mannose-1-phosphate guanylyltransferase (5570068), Aedes aegypti [Q1HQN5]

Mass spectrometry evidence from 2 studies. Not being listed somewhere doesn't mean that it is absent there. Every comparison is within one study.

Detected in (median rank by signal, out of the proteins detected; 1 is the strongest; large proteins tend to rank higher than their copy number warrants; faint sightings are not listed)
  midgut: no. 880 of 2900 (1 study)
  Aag-2 cells (Aedes aegypti with Chikungunya virus): no. 650 of 1300 (1 study)
  Aag-2 cells: no. 740 of 1400 (1 study)